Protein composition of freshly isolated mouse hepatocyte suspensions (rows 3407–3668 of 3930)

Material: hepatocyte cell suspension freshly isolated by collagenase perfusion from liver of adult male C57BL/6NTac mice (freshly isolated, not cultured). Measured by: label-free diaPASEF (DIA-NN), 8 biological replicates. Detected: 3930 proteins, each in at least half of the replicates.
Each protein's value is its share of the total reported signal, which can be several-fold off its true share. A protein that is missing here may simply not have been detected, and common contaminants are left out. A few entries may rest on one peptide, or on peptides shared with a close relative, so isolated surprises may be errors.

3407. Stat5a/Stat5b – Signal transducer and activator of transcription 5A | 9.9 ppm
3408. Erlin2 – Erlin-2 | 9.9 ppm
3409. Gnptab – N-acetylglucosamine-1-phosphotransferase subunits alpha/beta | 9.9 ppm
3410. Elf1 – ETS-related transcription factor Elf-1 | 9.9 ppm
3411. Gprc5c – G-protein coupled receptor family C group 5 member C | 9.9 ppm
3412. Pex11a – Peroxisomal membrane protein 11A | 9.9 ppm
3413. Prpf4 – U4/U6 small nuclear ribonucleoprotein Prp4 | 9.9 ppm
3414. Nsrp1 – Nuclear speckle splicing regulatory protein 1 | 9.9 ppm
3415. Rlim – E3 ubiquitin-protein ligase RLIM | 9.9 ppm
3416. Nfkbia – NF-kappa-B inhibitor alpha | 9.8 ppm
3417. Znf219 – Zinc finger protein 219 | 9.8 ppm
3418. Hnrnpll – Heterogeneous nuclear ribonucleoprotein L-like | 9.8 ppm
3419. Nfya – Nuclear transcription factor Y subunit alpha | 9.8 ppm
3420. Nags – N-acetylglutamate synthase, mitochondrial | 9.8 ppm
3421. Hspg2 – Basement membrane-specific heparan sulfate proteoglycan core protein | 9.8 ppm
3422. Ccdc85c – Coiled-coil domain-containing protein 85C | 9.8 ppm
3423. Snrnp48 – U11/U12 small nuclear ribonucleoprotein 48 kDa protein | 9.8 ppm
3424. Gtpbp1 – GTP-binding protein 1 | 9.7 ppm
3425. Pkm – Pyruvate kinase PKM | 9.7 ppm
3426. Sipa1l1 – Signal-induced proliferation-associated 1-like protein 1 | 9.7 ppm
3427. Ss18 – Protein SSXT | 9.7 ppm
3428. Usp24 – Ubiquitin carboxyl-terminal hydrolase 24 | 9.7 ppm
3429. Pcsk5 – Proprotein convertase subtilisin/kexin type 5 | 9.7 ppm
3430. P33monox – Putative monooxygenase p33MONOX | 9.6 ppm
3431. Chlsn – Cholesin | 9.6 ppm
3432. Mcat – Malonyl-CoA-acyl carrier protein transacylase, mitochondrial | 9.6 ppm
3433. Mical2 – [F-actin]-monooxygenase MICAL2 | 9.6 ppm
3434. Rabgap1 – Rab GTPase-activating protein 1 | 9.6 ppm
3435. Nifk – MKI67 FHA domain-interacting nucleolar phosphoprotein | 9.5 ppm
3436. Hsd3b7 – 3 beta-hydroxysteroid dehydrogenase type 7 | 9.5 ppm
3437. Eef1e1 – Eukaryotic translation elongation factor 1 epsilon-1 | 9.5 ppm
3438. Fyb1 – FYN-binding protein 1 | 9.5 ppm
3439. Xpnpep1 – Xaa-Pro aminopeptidase 1 | 9.5 ppm
3440. Bgn – Biglycan | 9.5 ppm
3441. Ankrd40 – Ankyrin repeat domain-containing protein 40 | 9.5 ppm
3442. Shb – SH2 domain-containing adapter protein B | 9.4 ppm
3443. Clec1b – C-type lectin domain family 1 member B | 9.4 ppm
3444. Cavin1 – Caveolae-associated protein 1 | 9.4 ppm
3445. Dync1i2 – Cytoplasmic dynein 1 intermediate chain 2 | 9.4 ppm
3446. Mrpl13 – Large ribosomal subunit protein uL13m | 9.4 ppm
3447. Miga2 – Mitoguardin 2 | 9.4 ppm
3448. Gata4 – Transcription factor GATA-4 | 9.4 ppm
3449. Dctn6 – Dynactin subunit 6 | 9.4 ppm
3450. Hectd1 – E3 ubiquitin-protein ligase HECTD1 | 9.3 ppm
3451. Tm9sf2 – Transmembrane 9 superfamily member 2 | 9.3 ppm
3452. Rybp – RING1 and YY1-binding protein | 9.3 ppm
3453. Rnmt – mRNA cap guanine-N(7) methyltransferase | 9.3 ppm
3454. Hspa14 – Heat shock 70 kDa protein 14 | 9.3 ppm
3455. Hsd17b7 – 3-keto-steroid reductase/17-beta-hydroxysteroid dehydrogenase 7 | 9.3 ppm
3456. Rad21 – Double-strand-break repair protein rad21 homolog | 9.3 ppm
3457. Rnaseh2a – Ribonuclease H2 subunit A | 9.3 ppm
3458. Patj – InaD-like protein | 9.3 ppm
3459. Ube2z – Ubiquitin-conjugating enzyme E2 Z | 9.3 ppm
3460. Zwint – Outer kinetochore KNL1 complex subunit ZWINT | 9.2 ppm
3461. Gsn – Gelsolin | 9.2 ppm
3462. Zfyve19 – Abscission/NoCut checkpoint regulator | 9.2 ppm
3463. Cpeb2 – Cytoplasmic polyadenylation element-binding protein 2 | 9.2 ppm
3464. Tmem219 – Insulin-like growth factor-binding protein 3 receptor | 9.2 ppm
3465. Pitpna – Phosphatidylinositol transfer protein alpha isoform | 9.2 ppm
3466. Wasl – Actin nucleation-promoting factor WASL | 9.2 ppm
3467. Rbm5 – RNA-binding protein 5 | 9.2 ppm
3468. Fam222b – Protein FAM222B | 9.1 ppm
3469. Tjap1 – Tight junction-associated protein 1 | 9.1 ppm
3470. Rbmx – RNA-binding motif protein, X chromosome | 9.1 ppm
3471. Inf2 – Inverted formin-2 | 9.1 ppm
3472. Krtcap2 – Dolichyl-diphosphooligosaccharide--protein glycosyltransferase subunit KCP2 | 9 ppm
3473. Znf787 – Zinc finger protein 787 | 9 ppm
3474. Ss18l1 – Calcium-responsive transactivator | 9 ppm
3475. Cadm3 – Cell adhesion molecule 3 | 9 ppm
3476. Aldoc – Fructose-bisphosphate aldolase C | 9 ppm
3477. Cmah – Cytidine monophosphate-N-acetylneuraminic acid hydroxylase | 9 ppm
3478. Uqcrq – Cytochrome b-c1 complex subunit 8 | 9 ppm
3479. Ndufa11 – NADH dehydrogenase [ubiquinone] 1 alpha subcomplex subunit 11 | 8.9 ppm
3480. Necab1 – N-terminal EF-hand calcium-binding protein 1 | 8.9 ppm
3481. Tsn – Translin | 8.9 ppm
3482. Stom – Stomatin | 8.9 ppm
3483. Lrrc25 – Leucine-rich repeat-containing protein 25 | 8.9 ppm
3484. Brd8 – Bromodomain-containing protein 8 | 8.9 ppm
3485. Secisbp2l – Selenocysteine insertion sequence-binding protein 2-like | 8.9 ppm
3486. Tomm20 – Mitochondrial import receptor subunit TOM20 homolog | 8.9 ppm
3487. Mrpl11 – Large ribosomal subunit protein uL11m | 8.9 ppm
3488. Masp1 – Mannan-binding lectin serine protease 1 | 8.8 ppm
3489. Lmtk2 – Serine/threonine-protein kinase LMTK2 | 8.8 ppm
3490. Smpd1 – Sphingomyelin phosphodiesterase | 8.8 ppm
3491. Abi3 – ABI gene family member 3 | 8.8 ppm
3492. Myl6b – Myosin light chain 6B | 8.7 ppm
3493. Rreb1 – Ras-responsive element-binding protein 1 | 8.7 ppm
3494. Tapbpl – Tapasin-related protein | 8.7 ppm
3495. Alpl – Alkaline phosphatase, tissue-nonspecific isozyme | 8.7 ppm
3496. Cyp3a25 – Cytochrome P450 3A25 | 8.7 ppm
3497. Dap3 – Small ribosomal subunit protein mS29 | 8.7 ppm
3498. Mrps9 – Small ribosomal subunit protein uS9m | 8.7 ppm
3499. Dync1li1 – Cytoplasmic dynein 1 light intermediate chain 1 | 8.7 ppm
3500. Tbrg4 – FAST kinase domain-containing protein 4 | 8.7 ppm
3501. Kif1c/Kif1a/Kif1b – Kinesin-like protein KIF1C | 8.6 ppm
3502. Kpna1 – Importin subunit alpha-5 | 8.6 ppm
3503. Rimoc1 – RAB7A-interacting MON1-CCZ1 complex subunit 1 | 8.6 ppm
3504. Klhdc7a – Kelch domain-containing protein 7A | 8.6 ppm
3505. Gatd1 – Glutamine amidotransferase-like class 1 domain-containing protein 1 | 8.6 ppm
3506. Farp2 – FERM, ARHGEF and pleckstrin domain-containing protein 2 | 8.6 ppm
3507. Nagk – N-acetyl-D-glucosamine kinase | 8.6 ppm
3508. Fndc3a – Fibronectin type-III domain-containing protein 3A | 8.6 ppm
3509. Flii – Protein flightless-1 homolog | 8.6 ppm
3510. Ubp1 – Upstream-binding protein 1 | 8.6 ppm
3511. Prpf6 – Pre-mRNA-processing factor 6 | 8.5 ppm
3512. Gtf2f1 – General transcription factor IIF subunit 1 | 8.5 ppm
3513. Scarf1 – Scavenger receptor class F member 1 | 8.5 ppm
3514. C4bpa – C4b-binding protein | 8.5 ppm
3515. Clptm1 – Putative lipid scramblase CLPTM1 | 8.5 ppm
3516. Farp1 – FERM, ARHGEF and pleckstrin domain-containing protein 1 | 8.5 ppm
3517. Gnl1 – Guanine nucleotide-binding protein-like 1 | 8.5 ppm
3518. Lyn – Tyrosine-protein kinase Lyn | 8.5 ppm
3519. Actr1a – Alpha-centractin | 8.5 ppm
3520. Ube4a – Ubiquitin conjugation factor E4 A | 8.4 ppm
3521. Ctdp1 – RNA polymerase II subunit A C-terminal domain phosphatase | 8.4 ppm
3522. Stx5 – Syntaxin-5 | 8.4 ppm
3523. Ppfia2 – Liprin-alpha-2 | 8.4 ppm
3524. Ubxn2a – UBX domain-containing protein 2A | 8.3 ppm
3525. Cplx1 – Complexin-1 | 8.3 ppm
3526. Kpna4 – Importin subunit alpha-3 | 8.3 ppm
3527. Brcc3 – Lys-63-specific deubiquitinase BRCC36 | 8.3 ppm
3528. Sec23b – Protein transport protein Sec23B | 8.3 ppm
3529. Hars1 – Histidine--tRNA ligase, cytoplasmic | 8.3 ppm
3530. Gnai2 – Guanine nucleotide-binding protein G(i) subunit alpha-2 | 8.3 ppm
3531. Hcfc1 – Host cell factor 1 | 8.3 ppm
3532. Drg2 – Developmentally-regulated GTP-binding protein 2 | 8.2 ppm
3533. Ntpcr – Cancer-related nucleoside-triphosphatase homolog | 8.2 ppm
3534. Ppp2r1b – Serine/threonine-protein phosphatase 2A 65 kDa regulatory subunit A beta isoform | 8.2 ppm
3535. Acsf3 – Malonate--CoA ligase ACSF3, mitochondrial | 8.2 ppm
3536. Gfm2 – Ribosome-releasing factor 2, mitochondrial | 8.2 ppm
3537. Plscr3 – Phospholipid scramblase 3 | 8.2 ppm
3538. Memo1 – Protein MEMO1 | 8.1 ppm
3539. Ecsit – Evolutionarily conserved signaling intermediate in Toll pathway, mitochondrial | 8.1 ppm
3540. Emc1 – ER membrane protein complex subunit 1 | 8.1 ppm
3541. Nudcd1 – NudC domain-containing protein 1 | 8.1 ppm
3542. Sod3 – Extracellular superoxide dismutase [Cu-Zn] | 8.1 ppm
3543. Prkag2 – 5'-AMP-activated protein kinase subunit gamma-2 | 8 ppm
3544. Rbm4/Rbm4b – RNA-binding protein 4 | 8 ppm
3545. Abcb7 – Iron-sulfur clusters transporter ABCB7, mitochondrial | 8 ppm
3546. Smarcc2 – SWI/SNF complex subunit SMARCC2 | 8 ppm
3547. Cfap418 – Cilia- and flagella-associated protein 418 | 8 ppm
3548. Atf6 – Cyclic AMP-dependent transcription factor ATF-6 alpha | 8 ppm
3549. Rilpl1 – RILP-like protein 1 | 8 ppm
3550. Gtf3c2 – General transcription factor 3C polypeptide 2 | 8 ppm
3551. Arf5 – ADP-ribosylation factor 5 | 8 ppm
3552. Cutc – Copper homeostasis protein cutC homolog | 8 ppm
3553. Rdh14 – Retinol dehydrogenase 14 | 7.9 ppm
3554. Gfpt1 – Glutamine--fructose-6-phosphate aminotransferase [isomerizing] 1 | 7.9 ppm
3555. Tm9sf3 – Transmembrane 9 superfamily member 3 | 7.9 ppm
3556. Pon2 – Serum paraoxonase/arylesterase 2 | 7.9 ppm
3557. Afg3l1 – Mitochondrial inner membrane m-AAA protease component AFG3L1 | 7.9 ppm
3558. Pctp – Phosphatidylcholine transfer protein | 7.9 ppm
3559. Tnfrsf14 – Tumor necrosis factor receptor superfamily member 14 | 7.9 ppm
3560. Add3 – Gamma-adducin | 7.9 ppm
3561. Cic – Protein capicua homolog | 7.9 ppm
3562. Ipo9 – Importin-9 | 7.8 ppm
3563. Ube2e2 – Ubiquitin-conjugating enzyme E2 E2 | 7.8 ppm
3564. Ctnnbip1 – Beta-catenin-interacting protein 1 | 7.8 ppm
3565. Cdc42bpb – Serine/threonine-protein kinase MRCK beta | 7.8 ppm
3566. Tmx2 – Thioredoxin-related transmembrane protein 2 | 7.8 ppm
3567. Entpd8 – Ectonucleoside triphosphate diphosphohydrolase 8 | 7.8 ppm
3568. Gm11437 – Uncharacterized protein C17orf78 homolog | 7.8 ppm
3569. Hdgfl3 – Hepatoma-derived growth factor-related protein 3 | 7.7 ppm
3570. Hmbs – Porphobilinogen deaminase | 7.7 ppm
3571. Rprd1a – Regulation of nuclear pre-mRNA domain-containing protein 1A | 7.7 ppm
3572. Prr16 – Protein Largen | 7.7 ppm
3573. Fam3a – Protein FAM3A | 7.7 ppm
3574. E2f4 – Transcription factor E2F4 | 7.7 ppm
3575. Psmd8 – 26S proteasome non-ATPase regulatory subunit 8 | 7.7 ppm
3576. Asap1 – Arf-GAP with SH3 domain, ANK repeat and PH domain-containing protein 1 | 7.7 ppm
3577. Kti12 – Protein KTI12 homolog | 7.6 ppm
3578. Ninj1 – Ninjurin-1 | 7.6 ppm
3579. Q8BGC1 – UPF0489 protein C5orf22 homolog | 7.6 ppm
3580. Dtd1 – D-aminoacyl-tRNA deacylase 1 | 7.5 ppm
3581. Brd3 – Bromodomain-containing protein 3 | 7.5 ppm
3582. Baz1b – Tyrosine-protein kinase BAZ1B | 7.5 ppm
3583. Zgpat – Zinc finger CCCH-type with G patch domain-containing protein | 7.5 ppm
3584. Q9D8L0 – Uncharacterized protein C11orf52 homolog | 7.5 ppm
3585. Rnf6 – E3 ubiquitin-protein ligase RNF6 | 7.5 ppm
3586. Mrpl45 – Large ribosomal subunit protein mL45 | 7.4 ppm
3587. Orai3 – Protein orai-3 | 7.4 ppm
3588. Aqp1 – Aquaporin-1 | 7.4 ppm
3589. Slc16a10 – Monocarboxylate transporter 10 | 7.4 ppm
3590. Sik3 – Serine/threonine-protein kinase SIK3 | 7.4 ppm
3591. Jcad – Junctional cadherin 5-associated protein | 7.4 ppm
3592. Msrb3 – Methionine-R-sulfoxide reductase B3, mitochondrial | 7.4 ppm
3593. Igkv12-41 – Immunoglobulin kappa chain variable 12-41 | 7.4 ppm
3594. H2ax – Histone H2AX | 7.4 ppm
3595. Ilf2 – Interleukin enhancer-binding factor 2 | 7.3 ppm
3596. Eif1b – Eukaryotic translation initiation factor 1b | 7.3 ppm
3597. Abi2/Abi1 – Abl interactor 2 | 7.3 ppm
3598. P4ha1 – Prolyl 4-hydroxylase subunit alpha-1 | 7.3 ppm
3599. Fbxo7 – F-box only protein 7 | 7.3 ppm
3600. Scaf4 – SR-related and CTD-associated factor 4 | 7.3 ppm
3601. Pfkl – ATP-dependent 6-phosphofructokinase, liver type | 7.3 ppm
3602. Mrpl14 – Large ribosomal subunit protein uL14m | 7.2 ppm
3603. Gnpnat1 – Glucosamine 6-phosphate N-acetyltransferase | 7.2 ppm
3604. Mrps25 – Small ribosomal subunit protein mS25 | 7.2 ppm
3605. Jmjd1c – Probable JmjC domain-containing histone demethylation protein 2C | 7.2 ppm
3606. Uqcc4 – Ubiquinol-cytochrome c reductase complex assembly factor 4 | 7.2 ppm
3607. Sin3a – Paired amphipathic helix protein Sin3a | 7.2 ppm
3608. Coq8b – Atypical kinase COQ8B, mitochondrial | 7.2 ppm
3609. Gtf2i – General transcription factor II-I | 7.2 ppm
3610. Zw10 – Centromere/kinetochore protein zw10 homolog | 7.2 ppm
3611. Igsf5 – Immunoglobulin superfamily member 5 | 7.2 ppm
3612. Birc6 – Dual E2 ubiquitin-conjugating enzyme/E3 ubiquitin-protein ligase BIRC6 | 7.1 ppm
3613. Fut11 – GDP-fucose protein O-fucosyltransferase 4 | 7.1 ppm
3614. Slc17a2 – Sodium-dependent phosphate transport protein 3 | 7.1 ppm
3615. Ankrd17 – Ankyrin repeat domain-containing protein 17 | 7.1 ppm
3616. Zfp36l2/Zfp36l1 – mRNA decay activator protein ZFP36L2 | 7.1 ppm
3617. Ndufaf1 – Complex I intermediate-associated protein 30, mitochondrial | 7.1 ppm
3618. Fermt2 – Fermitin family homolog 2 | 7.1 ppm
3619. Dnmt1 – DNA (cytosine-5)-methyltransferase 1 | 7.1 ppm
3620. Nck1 – SH2/SH3 adapter protein Nck1 | 7.1 ppm
3621. Flt4 – Vascular endothelial growth factor receptor 3 | 7.1 ppm
3622. Efr3a – Protein EFR3 homolog A | 7.1 ppm
3623. Slc4a2 – Anion exchange protein 2 | 7.1 ppm
3624. Wapl – Wings apart-like protein homolog | 7.1 ppm
3625. Pard6b – Partitioning defective 6 homolog beta | 7 ppm
3626. Ppp4r1 – Serine/threonine-protein phosphatase 4 regulatory subunit 1 | 7 ppm
3627. Tjp3 – Tight junction protein ZO-3 | 7 ppm
3628. Emc3 – ER membrane protein complex subunit 3 | 7 ppm
3629. Scoc – Short coiled-coil protein | 7 ppm
3630. Clca3a1 – Calcium-activated chloride channel regulator 3A-1 | 7 ppm
3631. Vps29 – Vacuolar protein sorting-associated protein 29 | 7 ppm
3632. Agpat3 – 1-acyl-sn-glycerol-3-phosphate acyltransferase gamma | 7 ppm
3633. Rell1 – RELT-like protein 1 | 6.9 ppm
3634. Papola – Poly(A) polymerase alpha | 6.9 ppm
3635. Srbd1 – S1 RNA-binding domain-containing protein 1 | 6.9 ppm
3636. Cebpz – CCAAT/enhancer-binding protein zeta | 6.9 ppm
3637. Chmp2b – Charged multivesicular body protein 2b | 6.8 ppm
3638. Colec11 – Collectin-11 | 6.8 ppm
3639. Camsap3 – Calmodulin-regulated spectrin-associated protein 3 | 6.8 ppm
3640. Yipf6 – Protein YIPF6 | 6.8 ppm
3641. Mul1 – Mitochondrial ubiquitin ligase activator of NFKB 1 | 6.8 ppm
3642. Ag2 – Uncharacterized protein C11orf96 homolog | 6.8 ppm
3643. Efcab14 – EF-hand calcium-binding domain-containing protein 14 | 6.8 ppm
3644. Med26 – Mediator of RNA polymerase II transcription subunit 26 | 6.8 ppm
3645. Zeb1 – Zinc finger E-box-binding homeobox 1 | 6.8 ppm
3646. B3GNT2 – N-acetyllactosaminide beta-1,3-N-acetylglucosaminyltransferase 2 | 6.8 ppm
3647. Tex2 – Testis-expressed protein 2 | 6.7 ppm
3648. Q9CQ90 – Uncharacterized protein C9orf85 homolog | 6.7 ppm
3649. Pecam1 – Platelet endothelial cell adhesion molecule | 6.7 ppm
3650. Pdzk1ip1 – PDZK1-interacting protein 1 | 6.7 ppm
3651. Zscan26 – Zinc finger and SCAN domain-containing protein 26 | 6.7 ppm
3652. Rbm15 – RNA-binding protein 15 | 6.7 ppm
3653. Capn1 – Calpain-1 catalytic subunit | 6.7 ppm
3654. Csk – Tyrosine-protein kinase CSK | 6.6 ppm
3655. Aagab – Alpha- and gamma-adaptin-binding protein p34 | 6.6 ppm
3656. Dnajc4 – DnaJ homolog subfamily C member 4 | 6.6 ppm
3657. Mcl1 – Induced myeloid leukemia cell differentiation protein Mcl-1 homolog | 6.6 ppm
3658. Carmil1 – F-actin-uncapping protein LRRC16A | 6.5 ppm
3659. Gng7 – Guanine nucleotide-binding protein G(I)/G(S)/G(O) subunit gamma-7 | 6.5 ppm
3660. Clip2 – CAP-Gly domain-containing linker protein 2 | 6.5 ppm
3661. Ap1m1 – AP-1 complex subunit mu-1 | 6.5 ppm
3662. Itga6 – Integrin alpha-6 | 6.5 ppm
3663. Nat2 – Arylamine N-acetyltransferase 2 | 6.4 ppm
3664. Tradd – Tumor necrosis factor receptor type 1-associated DEATH domain protein | 6.4 ppm
3665. Faf1 – FAS-associated factor 1 | 6.4 ppm
3666. Serinc1 – Serine incorporator 1 | 6.4 ppm
3667. Ngef – Ephexin-1 | 6.4 ppm
3668. Itfg2 – KICSTOR complex protein ITFG2 | 6.4 ppm